**ATP-dependent RNA helicase HAS1 (HAS1), Saccharomyces cerevisiae**

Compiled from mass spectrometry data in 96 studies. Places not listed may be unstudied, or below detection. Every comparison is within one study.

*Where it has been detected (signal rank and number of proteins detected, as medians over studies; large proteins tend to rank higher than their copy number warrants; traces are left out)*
- cultured cells: rank 600 of 3000 (81 studies, middle half 470 to 890)
- meiotic cells: rank 1600 of 2600 (1 study)

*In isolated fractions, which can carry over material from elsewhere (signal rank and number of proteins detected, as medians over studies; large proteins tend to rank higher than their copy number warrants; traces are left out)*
- cultured cells, pellet fraction (high molecular weight complexes): rank 5 of 830 (1 study)
- cultured cells, chromatin: rank 170 of 4300 (2 studies, 88 to 260)
- cultured cells, crude membranes: rank 180 of 3500 (1 study)
- cultured cells, ribosomes: rank 190 of 1900 (1 study)
- cultured cells, 78,000 g pellet: rank 240 of 2800 (1 study)
- cultured cells, 24,000 g pellet: rank 290 of 3400 (1 study)
- cultured cells, insoluble fraction: rank 290 of 3000 (2 studies, 260 to 320)
- cultured cells, size-exclusion fraction 5 (high molecular weight): rank 130 of 610 (1 study)
- cultured cells, size-exclusion fraction 6 (high molecular weight): rank 130 of 580 (1 study)
- cultured cells, ER membranes, Rtn1 immunoisolation: rank 240 of 1600 (1 study)
- cultured cells, 12,000 g pellet: rank 390 of 3600 (1 study)
- cultured cells, monosome fraction F1: rank 230 of 1000 (1 study)
- cultured cells, polysome fraction F3: rank 230 of 840 (1 study)
- cultured cells, 6,000 g pellet: rank 560 of 4000 (1 study)
- cultured cells, polysome fraction F2 (disomes): rank 270 of 920 (1 study)
- cultured cells, 1,000 g pellet: rank 580 of 3900 (1 study)
- cultured cells, mitochondria: rank 610 of 3500 (2 studies, 220 to 1000)
- cultured cells, soluble fraction: rank 540 of 2100 (3 studies, 250 to 600)
- cultured cells, 3,000 g pellet: rank 740 of 3900 (1 study)
- cultured cells, nucleus: rank 700 of 3400 (2 studies, 600 to 790)

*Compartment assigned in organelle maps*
- nucleus: yeast cells

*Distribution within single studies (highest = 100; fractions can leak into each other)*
- fractions of cultured cells: ER membranes, Rtn1 immunoisolation 100, crude membranes 60, whole 33, carbonate-washed membranes 16
- fractions of cultured cells: 78,000 g pellet 100, 24,000 g pellet 82, 12,000 g pellet 62, 6,000 g pellet 52, down to cytosol 23

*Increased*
- Saccharomyces cerevisiae cells; 2 h recovery vs YPE growth, wild type: 2.2-fold (n=3)

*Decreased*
- wild-type Saccharomyces cerevisiae cells grown in SCD medium; tunicamycin (4 h) vs untreated: 2.3-fold (n=4)
- wild-type Saccharomyces cerevisiae cells grown in SCD medium; tunicamycin (4 h) vs untreated, in rpn4 deletion cells: 2-fold (n=4)
- soluble fraction of Saccharomyces cerevisiae cultures; 46 °C for 10 min vs 25 °C: 3.9-fold (n=3)
- soluble fraction of Saccharomyces cerevisiae cultures; 46 °C for 30 min vs 25 °C: 52-fold (n=3)
- Saccharomyces cerevisiae chemostat cultures at dilution rate 0.2 per hour; nitrogen limitation (C/N 30) vs carbon limitation: 1.5-fold (n=2)
- Saccharomyces cerevisiae chemostat cultures at dilution rate 0.2 per hour; nitrogen limitation (C/N 50) vs carbon limitation: 1.9-fold (n=2)
- Saccharomyces cerevisiae chemostat cultures at dilution rate 0.2 per hour; nitrogen limitation (C/N 115) vs carbon limitation: 2-fold (n=2)
- Saccharomyces cerevisiae cells in culture, treated with bortezomib; heat stress 37 °C for 30 min vs 25 °C, both with bortezomib: 1.6-fold (n=3)
- Saccharomyces cerevisiae cells grown in synthetic complete glucose medium; ups1Δ vs wild type: 1.5-fold (n=4)
- chromatin fraction of alpha-factor G1-arrested Saccharomyces cerevisiae cells; Zeocin vs untreated, in wild-type cells: 1.5-fold (n=3)
- Saccharomyces cerevisiae cells; 42 °C for 60 min vs 25 °C, Hsf1-depleted Msn2/4-deleted cells: 1.7-fold (n=3)
- Saccharomyces cerevisiae cells; 37 °C for 60 min vs 25 °C, Hsf1-depleted Msn2/4-deleted cells: 1.7-fold (n=3)
- Saccharomyces cerevisiae cells; Hsf1 depletion with Msn2/Msn4 deletion vs wild type, at 37 °C for 60 min: 1.7-fold (n=3)
- Saccharomyces cerevisiae cells; Hsf1 depletion with Msn2/Msn4 deletion vs wild type, at 42 °C for 60 min: 2.1-fold (n=3)
- Saccharomyces cerevisiae anchor-away strain cells; 42 °C for 30 min vs 25 °C, Hsf1-depleted Msn2/4-deleted cells: 1.7-fold (n=3)
- whole-cell homogenate of Saccharomyces cerevisiae (strain SSY122) cells grown in SCD medium; 2 ug/ml tunicamycin (3 h) vs untreated: 1.8-fold (n=3)
- Saccharomyces cerevisiae cells; ethanol vs glucose as carbon source, wild type: 2.7-fold (n=4)

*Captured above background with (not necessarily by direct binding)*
- TAP-tag purifications from Saccharomyces cerevisiae cells vs total protein extract of Saccharomyces cerevisiae cells; Dhh1-TAP pull-down vs total extract: 3.4-fold (n=3)
- Saccharomyces cerevisiae eIF2A-TAP strain with catalytic-dead Xrn1 (D206A), grown in YPGlu medium; eIF2A-TAP pull-down vs total lysate input: 3.3-fold (n=6)
- Xrn1-TAP affinity purifications from Saccharomyces cerevisiae (BY4741 background) vs total cell extracts of Saccharomyces cerevisiae Xrn1-TAP strain (BY4741 background); Xrn1-TAP eluate vs total cell extract, post-diauxic shift: quantified only in Xrn1-TAP eluate (n=3)
- anti-Myc pull-downs from Saccharomyces cerevisiae cells; Myc-tagged wild-type Stm1 pull-down vs control pull-down: quantified only in Stm1 WT (n=3)
- anti-Myc pull-downs from Saccharomyces cerevisiae cells; Myc-tagged N-terminal deletion Stm1 pull-down vs control pull-down: quantified only in Stm1 deltaN (n=3)
- GFP-Trap pull-downs from baker's yeast cells; Pwp2-GFP pull-down vs GFP alone, both with empty vector: 2.2-fold (n=4)
- GFP-Trap pull-downs from baker's yeast cells; Pwp2-GFP pull-down vs GFP alone, both with b2-DHFR clogger induced: 2.2-fold (n=4)
- GFP-Trap pull-downs from baker's yeast cells; Utp18-GFP pull-down vs GFP alone, both with empty vector: 2.1-fold (n=4)
- GFP-Trap pull-downs from baker's yeast cells; Utp18-GFP pull-down vs GFP alone, both with b2-DHFR clogger induced: 2.2-fold (n=4)

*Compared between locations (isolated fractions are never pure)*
- high-speed sedimentation fractions of cross-linked lysate of Saccharomyces cerevisiae cells expressing Myc-tagged Tpk3; pellet vs supernatant fraction, unstressed: 14-fold higher (n=3)
- Saccharomyces cerevisiae cells expressing Elo3 bait grown in SCD complete medium; Elo3-isolated ER membranes vs whole cell lysate: 2.2-fold lower (n=3)
- Saccharomyces cerevisiae cells expressing Rtn1 bait grown in SCD complete medium; Rtn1-isolated ER membranes vs whole cell lysate: 2.2-fold lower (n=3)

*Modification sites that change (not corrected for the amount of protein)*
- S14 phosphorylation (Q03532): Saccharomyces cerevisiae BY4741 cells; starvation vs exponential growth: 2.6-fold lower (n=2)
- T15 phosphorylation (Q03532): Saccharomyces cerevisiae cells grown in synthetic dextrose complete medium; rapamycin for 1 h vs untreated, in npr1 deletion cells: 1.9-fold higher (n=3)